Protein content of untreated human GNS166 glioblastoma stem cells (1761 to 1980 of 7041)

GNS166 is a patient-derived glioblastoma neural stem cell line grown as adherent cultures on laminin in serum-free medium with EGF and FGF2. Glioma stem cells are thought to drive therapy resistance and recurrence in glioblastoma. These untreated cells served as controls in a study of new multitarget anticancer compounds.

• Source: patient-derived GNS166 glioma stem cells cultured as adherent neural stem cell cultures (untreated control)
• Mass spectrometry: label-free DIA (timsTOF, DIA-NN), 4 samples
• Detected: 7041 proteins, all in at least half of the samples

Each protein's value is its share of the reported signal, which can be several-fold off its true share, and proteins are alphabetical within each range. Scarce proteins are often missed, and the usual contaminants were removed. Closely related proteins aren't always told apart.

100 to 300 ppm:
{"Gene": "ACP1", "Protein name": "Low molecular weight phosphotyrosine protein phosphatase"}
{"Gene": "ACTR1B", "Protein name": "Beta-centractin"}
{"Gene": "ANAPC7", "Protein name": "Anaphase-promoting complex subunit 7"}
{"Gene": "ANKLE2", "Protein name": "Ankyrin repeat and LEM domain-containing protein 2"}
{"Gene": "ANO10", "Protein name": "Anoctamin-10"}
{"Gene": "ARAF", "Protein name": "Serine/threonine-protein kinase A-Raf"}
{"Gene": "ATG7", "Protein name": "Ubiquitin-like modifier-activating enzyme ATG7"}
{"Gene": "ATP6AP2", "Protein name": "Renin receptor"}
{"Gene": "BAZ1B", "Protein name": "Tyrosine-protein kinase BAZ1B"}
{"Gene": "BCCIP", "Protein name": "BRCA2 and CDKN1A-interacting protein"}
{"Gene": "BIRC6", "Protein name": "Dual E2 ubiquitin-conjugating enzyme/E3 ubiquitin-protein ligase BIRC6"}
{"Gene": "C8orf33", "Protein name": "UPF0488 protein C8orf33"}
{"Gene": "CCAR1", "Protein name": "Cell division cycle and apoptosis regulator protein 1"}
{"Gene": "CDC27", "Protein name": "Cell division cycle protein 27 homolog"}
{"Gene": "CDK8", "Protein name": "Cyclin-dependent kinase 8"}
{"Gene": "CERS6", "Protein name": "Ceramide synthase 6"}
{"Gene": "CHM", "Protein name": "Rab proteins geranylgeranyltransferase component A 1"}
{"Gene": "CIP2A", "Protein name": "Protein CIP2A"}
{"Gene": "COASY", "Protein name": "Bifunctional coenzyme A synthase"}
{"Gene": "COX6C", "Protein name": "Cytochrome c oxidase subunit 6C"}
{"Gene": "CRKL", "Protein name": "Crk-like protein"}
{"Gene": "CTPS2", "Protein name": "CTP synthase 2"}
{"Gene": "CTSC", "Protein name": "Dipeptidyl peptidase 1"}
{"Gene": "CYBC1", "Protein name": "Cytochrome b-245 chaperone 1"}
{"Gene": "DCAKD", "Protein name": "Dephospho-CoA kinase domain-containing protein"}
{"Gene": "DCTN4", "Protein name": "Dynactin subunit 4"}
{"Gene": "DDX18", "Protein name": "ATP-dependent RNA helicase DDX18"}
{"Gene": "DDX27", "Protein name": "Probable ATP-dependent RNA helicase DDX27"}
{"Gene": "DDX42", "Protein name": "ATP-dependent RNA helicase DDX42"}
{"Gene": "EEA1", "Protein name": "Early endosome antigen 1"}
{"Gene": "ELMOD2", "Protein name": "ELMO domain-containing protein 2"}
{"Gene": "EOGT", "Protein name": "EGF domain-specific O-linked N-acetylglucosamine transferase"}
{"Gene": "EXOC1", "Protein name": "Exocyst complex component 1"}
{"Gene": "EXOC7", "Protein name": "Exocyst complex component 7"}
{"Gene": "FBXL18", "Protein name": "F-box/LRR-repeat protein 18"}
{"Gene": "GFUS", "Protein name": "GDP-L-fucose synthase"}
{"Gene": "GSTK1", "Protein name": "Glutathione S-transferase kappa 1"}
{"Gene": "GYS1", "Protein name": "Glycogen [starch] synthase, muscle"}
{"Gene": "HDAC1", "Protein name": "Histone deacetylase 1"}
{"Gene": "HDLBP", "Protein name": "Vigilin"}
{"Gene": "HGS", "Protein name": "Hepatocyte growth factor-regulated tyrosine kinase substrate"}
{"Gene": "HIBADH", "Protein name": "3-hydroxyisobutyrate dehydrogenase, mitochondrial"}
{"Gene": "HIGD1C", "Protein name": "HIG1 domain family member 1C"}
{"Gene": "HTT", "Protein name": "Huntingtin"}
{"Gene": "KHDRBS3", "Protein name": "KH domain-containing, RNA-binding, signal transduction-associated protein 3"}
{"Gene": "KLC1", "Protein name": "Kinesin light chain 1"}
{"Gene": "KNTC1", "Protein name": "Kinetochore-associated protein 1"}
{"Gene": "KRAS", "Protein name": "GTPase KRas"}
{"Gene": "KRR1", "Protein name": "KRR1 small subunit processome component homolog"}
{"Gene": "LBR", "Protein name": "Delta(14)-sterol reductase LBR"}
{"Gene": "LGALS3BP", "Protein name": "Galectin-3-binding protein"}
{"Gene": "LIMS1", "Protein name": "LIM and senescent cell antigen-like-containing domain protein 1"}
{"Gene": "MAP7D1", "Protein name": "MAP7 domain-containing protein 1"}
{"Gene": "MARCHF5", "Protein name": "E3 ubiquitin-protein ligase MARCHF5"}
{"Gene": "MEPCE", "Protein name": "7SK snRNA methylphosphate capping enzyme"}
{"Gene": "MRPL22", "Protein name": "Large ribosomal subunit protein uL22m"}
{"Gene": "MRPL28", "Protein name": "Large ribosomal subunit protein bL28m"}
{"Gene": "MRPL4", "Protein name": "Large ribosomal subunit protein uL4m"}
{"Gene": "MTA1", "Protein name": "Metastasis-associated protein MTA1"}
{"Gene": "MTHFD2", "Protein name": "Bifunctional methylenetetrahydrofolate dehydrogenase/cyclohydrolase, mitochondrial"}
{"Gene": "NASP", "Protein name": "Nuclear autoantigenic sperm protein"}
{"Gene": "NT5C2", "Protein name": "Cytosolic purine 5'-nucleotidase"}
{"Gene": "NUCKS1", "Protein name": "Nuclear ubiquitous casein and cyclin-dependent kinase substrate 1"}
{"Gene": "NUMA1", "Protein name": "Nuclear mitotic apparatus protein 1"}
{"Gene": "OAS3", "Protein name": "2'-5'-oligoadenylate synthase 3"}
{"Gene": "PACSIN2", "Protein name": "Protein kinase C and casein kinase substrate in neurons protein 2"}
{"Gene": "PAIP1", "Protein name": "Polyadenylate-binding protein-interacting protein 1"}
{"Gene": "PCNT", "Protein name": "Pericentrin"}
{"Gene": "PDE12", "Protein name": "2',5'-phosphodiesterase 12"}
{"Gene": "PDHX", "Protein name": "Pyruvate dehydrogenase protein X component, mitochondrial"}
{"Gene": "PDXDC1", "Protein name": "Pyridoxal-dependent decarboxylase domain-containing protein 1"}
{"Gene": "PEA15", "Protein name": "Astrocytic phosphoprotein PEA-15"}
{"Gene": "PFDN5", "Protein name": "Prefoldin subunit 5"}
{"Gene": "PHF6", "Protein name": "PHD finger protein 6"}
{"Gene": "PIK3R1", "Protein name": "Phosphatidylinositol 3-kinase regulatory subunit alpha"}
{"Gene": "PIN4", "Protein name": "Peptidyl-prolyl cis-trans isomerase NIMA-interacting 4"}
{"Gene": "PLGRKT", "Protein name": "Plasminogen receptor (KT)"}
{"Gene": "PLOD3", "Protein name": "Multifunctional procollagen lysine hydroxylase and glycosyltransferase LH3"}
{"Gene": "PPIG", "Protein name": "Peptidyl-prolyl cis-trans isomerase G"}
{"Gene": "PPM1B", "Protein name": "Protein phosphatase 1B"}
{"Gene": "PPP6C", "Protein name": "Serine/threonine-protein phosphatase 6 catalytic subunit"}
{"Gene": "PRKCD", "Protein name": "Protein kinase C delta type"}
{"Gene": "RANBP2", "Protein name": "E3 SUMO-protein ligase RanBP2"}
{"Gene": "RANBP3", "Protein name": "Ran-binding protein 3"}
{"Gene": "RFC1", "Protein name": "Replication factor C subunit 1"}
{"Gene": "RPS6KA3", "Protein name": "Ribosomal protein S6 kinase alpha-3"}
{"Gene": "SART3", "Protein name": "Spliceosome associated factor 3, U4/U6 recycling protein"}
{"Gene": "SDHD", "Protein name": "Succinate dehydrogenase [ubiquinone] cytochrome b small subunit, mitochondrial"}
{"Gene": "SETD3", "Protein name": "Actin-histidine N-methyltransferase"}
{"Gene": "SF1", "Protein name": "Splicing factor 1"}
{"Gene": "SFXN3", "Protein name": "Sideroflexin-3"}
{"Gene": "SGTB", "Protein name": "Small glutamine-rich tetratricopeptide repeat-containing protein beta"}
{"Gene": "SLC25A22", "Protein name": "Mitochondrial glutamate carrier 1"}
{"Gene": "SMC1A", "Protein name": "Structural maintenance of chromosomes protein 1A"}
{"Gene": "SMC4", "Protein name": "Structural maintenance of chromosomes protein 4"}
{"Gene": "SRSF11", "Protein name": "Serine/arginine-rich splicing factor 11"}
{"Gene": "STRBP", "Protein name": "Spermatid perinuclear RNA-binding protein"}
{"Gene": "TBC1D13", "Protein name": "TBC1 domain family member 13"}
{"Gene": "TCERG1", "Protein name": "Transcription elongation regulator 1"}
{"Gene": "THOC3", "Protein name": "THO complex subunit 3"}
{"Gene": "TOE1", "Protein name": "Target of EGR1 protein 1"}
{"Gene": "TPP2", "Protein name": "Tripeptidyl-peptidase 2"}
{"Gene": "TRMT10C", "Protein name": "tRNA methyltransferase 10 homolog C"}
{"Gene": "UAP1L1", "Protein name": "UDP-N-acetylhexosamine pyrophosphorylase-like protein 1"}
{"Gene": "UBXN1", "Protein name": "UBX domain-containing protein 1"}
{"Gene": "UCHL3", "Protein name": "Ubiquitin carboxyl-terminal hydrolase isozyme L3"}
{"Gene": "VASP", "Protein name": "Vasodilator-stimulated phosphoprotein"}
{"Gene": "VCPIP1", "Protein name": "Deubiquitinating protein VCPIP1"}
{"Gene": "VPS45", "Protein name": "Vacuolar protein sorting-associated protein 45"}
{"Gene": "XPO5", "Protein name": "Exportin-5"}
{"Gene": "ZC3HAV1", "Protein name": "Zinc finger CCCH-type antiviral protein 1"}

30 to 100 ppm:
{"Gene": "ACTR10", "Name": "Actin-related protein 10"}
{"Gene": "ADD1", "Name": "Alpha-adducin"}
{"Gene": "AIMP1", "Name": "Aminoacyl tRNA synthase complex-interacting multifunctional protein 1"}
{"Gene": "AK4", "Name": "Adenylate kinase 4, mitochondrial"}
{"Gene": "ALDH1A1", "Name": "Aldehyde dehydrogenase 1A1"}
{"Gene": "BIN1", "Name": "Myc box-dependent-interacting protein 1"}
{"Gene": "BRD2", "Name": "Bromodomain-containing protein 2"}
{"Gene": "BYSL", "Name": "Bystin"}
{"Gene": "CARM1", "Name": "Histone-arginine methyltransferase CARM1"}
{"Gene": "CD82", "Name": "CD82 antigen"}
{"Gene": "CELF1", "Name": "CUGBP Elav-like family member 1"}
{"Gene": "CEMIP2", "Name": "Cell surface hyaluronidase CEMIP2"}
{"Gene": "CHD1", "Name": "Chromodomain-helicase-DNA-binding protein 1"}
{"Gene": "COG4", "Name": "Conserved oligomeric Golgi complex subunit 4"}
{"Gene": "COPS4", "Name": "COP9 signalosome complex subunit 4"}
{"Gene": "CYP51A1", "Name": "Lanosterol 14-alpha demethylase"}
{"Gene": "DAG1", "Name": "Dystroglycan 1"}
{"Gene": "DHX16", "Name": "Pre-mRNA-splicing factor ATP-dependent RNA helicase DHX16"}
{"Gene": "DIABLO", "Name": "Diablo IAP-binding mitochondrial protein"}
{"Gene": "DNAAF5", "Name": "Dynein axonemal assembly factor 5"}
{"Gene": "DNAJA3", "Name": "DnaJ homolog subfamily A member 3, mitochondrial"}
{"Gene": "DOCK7", "Name": "Dedicator of cytokinesis protein 7"}
{"Gene": "DOLPP1", "Name": "Dolichyldiphosphatase 1"}
{"Gene": "DYNC2I2", "Name": "Cytoplasmic dynein 2 intermediate chain 2"}
{"Gene": "EPS8", "Name": "Epidermal growth factor receptor kinase substrate 8"}
{"Gene": "FAM162A", "Name": "Protein FAM162A"}
{"Gene": "FAN1", "Name": "Fanconi-associated nuclease 1"}
{"Gene": "FASTKD5", "Name": "FAST kinase domain-containing protein 5, mitochondrial"}
{"Gene": "GLOD4", "Name": "Glyoxalase domain-containing protein 4"}
{"Gene": "GRWD1", "Name": "Glutamate-rich WD repeat-containing protein 1"}
{"Gene": "GSK3A", "Name": "Glycogen synthase kinase-3 alpha"}
{"Gene": "GSK3B", "Name": "Glycogen synthase kinase-3 beta"}
{"Gene": "GTF3C4", "Name": "General transcription factor 3C polypeptide 4"}
{"Gene": "HEATR3", "Name": "HEAT repeat-containing protein 3"}
{"Gene": "HECTD1", "Name": "E3 ubiquitin-protein ligase HECTD1"}
{"Gene": "HINT2", "Name": "Adenosine 5'-monophosphoramidase HINT2"}
{"Gene": "HRAS", "Name": "GTPase HRas"}
{"Gene": "IVNS1ABP", "Name": "Influenza virus NS1A-binding protein"}
{"Gene": "IWS1", "Name": "Protein IWS1 homolog"}
{"Gene": "LLGL1", "Name": "Lethal(2) giant larvae protein homolog 1"}
{"Gene": "LPCAT1", "Name": "Lysophosphatidylcholine acyltransferase 1"}
{"Gene": "MACROH2A2", "Name": "Core histone macro-H2A.2"}
{"Gene": "MCCC1", "Name": "Methylcrotonoyl-CoA carboxylase subunit alpha, mitochondrial"}
{"Gene": "MGAT1", "Name": "Alpha-1,3-mannosyl-glycoprotein 2-beta-N-acetylglucosaminyltransferase"}
{"Gene": "MMGT1", "Name": "ER membrane protein complex subunit 5"}
{"Gene": "MOB4", "Name": "MOB-like protein phocein"}
{"Gene": "MRPL20", "Name": "Large ribosomal subunit protein bL20m"}
{"Gene": "MRPL23", "Name": "Large ribosomal subunit protein uL23m"}
{"Gene": "MRPL24", "Name": "Large ribosomal subunit protein uL24m"}
{"Gene": "MRPL37", "Name": "Large ribosomal subunit protein mL37"}
{"Gene": "MRPL39", "Name": "Large ribosomal subunit protein mL39"}
{"Gene": "MRPS23", "Name": "Small ribosomal subunit protein mS23"}
{"Gene": "MRRF", "Name": "Ribosome-recycling factor, mitochondrial"}
{"Gene": "MSI2", "Name": "RNA-binding protein Musashi homolog 2"}
{"Gene": "NDUFS5", "Name": "NADH dehydrogenase [ubiquinone] iron-sulfur protein 5"}
{"Gene": "NDUFV2", "Name": "NADH dehydrogenase [ubiquinone] flavoprotein 2, mitochondrial"}
{"Gene": "NEMP1", "Name": "Nuclear envelope integral membrane protein 1"}
{"Gene": "NIF3L1", "Name": "NIF3-like protein 1"}
{"Gene": "NLN", "Name": "Neurolysin, mitochondrial"}
{"Gene": "NOMO1", "Name": "BOS complex subunit NOMO1"}
{"Gene": "NT5DC1", "Name": "5'-nucleotidase domain-containing protein 1"}
{"Gene": "NUP107", "Name": "Nuclear pore complex protein Nup107"}
{"Gene": "PAPOLA", "Name": "Poly(A) polymerase alpha"}
{"Gene": "PCYOX1", "Name": "Prenylcysteine oxidase 1"}
{"Gene": "PICALM", "Name": "Phosphatidylinositol-binding clathrin assembly protein"}
{"Gene": "PIGK", "Name": "GPI-anchor transamidase"}
{"Gene": "PIP4P1", "Name": "Type 1 phosphatidylinositol 4,5-bisphosphate 4-phosphatase"}
{"Gene": "PIP5K1A", "Name": "Phosphatidylinositol 4-phosphate 5-kinase type-1 alpha"}
{"Gene": "PITHD1", "Name": "PITH domain-containing protein 1"}
{"Gene": "PLRG1", "Name": "Pleiotropic regulator 1"}
{"Gene": "PNO1", "Name": "RNA-binding protein PNO1"}
{"Gene": "POLA1", "Name": "DNA polymerase alpha catalytic subunit"}
{"Gene": "PPFIBP1", "Name": "Liprin-beta-1"}
{"Gene": "PPP6R3", "Name": "Serine/threonine-protein phosphatase 6 regulatory subunit 3"}
{"Gene": "PREP", "Name": "Prolyl endopeptidase"}
{"Gene": "PRKAB1", "Name": "5'-AMP-activated protein kinase subunit beta-1"}
{"Gene": "RASSF2", "Name": "Ras association domain-containing protein 2"}
{"Gene": "RBFOX2", "Name": "RNA binding protein fox-1 homolog 2"}
{"Gene": "RHOT2", "Name": "Mitochondrial Rho GTPase 2"}
{"Gene": "RPA2", "Name": "Replication protein A 32 kDa subunit"}
{"Gene": "SAP30BP", "Name": "SAP30-binding protein"}
{"Gene": "SCD", "Name": "Stearoyl-CoA desaturase"}
{"Gene": "SCYL2", "Name": "SCY1-like protein 2"}
{"Gene": "SDAD1", "Name": "Protein SDA1 homolog"}
{"Gene": "SEC24D", "Name": "Protein transport protein Sec24D"}
{"Gene": "SLC4A1AP", "Name": "Kanadaptin"}
{"Gene": "SMAD4", "Name": "Mothers against decapentaplegic homolog 4"}
{"Gene": "SNW1", "Name": "SNW domain-containing protein 1"}
{"Gene": "SNX9", "Name": "Sorting nexin-9"}
{"Gene": "SORD", "Name": "Sorbitol dehydrogenase"}
{"Gene": "SQLE", "Name": "Squalene monooxygenase"}
{"Gene": "SRSF5", "Name": "Serine/arginine-rich splicing factor 5"}
{"Gene": "SSBP1", "Name": "Single-stranded DNA-binding protein, mitochondrial"}
{"Gene": "STK39", "Name": "STE20/SPS1-related proline-alanine-rich protein kinase"}
{"Gene": "TBL3", "Name": "Transducin beta-like protein 3"}
{"Gene": "THBS1", "Name": "Thrombospondin-1"}
{"Gene": "THOC2", "Name": "THO complex subunit 2"}
{"Gene": "TMA16", "Name": "Translation machinery-associated protein 16"}
{"Gene": "TMEM87A", "Name": "Transmembrane protein 87A"}
{"Gene": "TTC4", "Name": "Tetratricopeptide repeat protein 4"}
{"Gene": "TTI1", "Name": "TELO2-interacting protein 1 homolog"}
{"Gene": "TXNDC12", "Name": "Thioredoxin domain-containing protein 12"}
{"Gene": "UBA3", "Name": "NEDD8-activating enzyme E1 catalytic subunit"}
{"Gene": "UQCC1", "Name": "Ubiquinol-cytochrome c reductase complex assembly factor 1"}
{"Gene": "USP10", "Name": "Ubiquitin carboxyl-terminal hydrolase 10"}
{"Gene": "USP47", "Name": "Ubiquitin carboxyl-terminal hydrolase 47"}
{"Gene": "UTP6", "Name": "U3 small nucleolar RNA-associated protein 6 homolog"}
{"Gene": "WDR36", "Name": "WD repeat-containing protein 36"}
{"Gene": "WDR5", "Name": "WD repeat-containing protein 5"}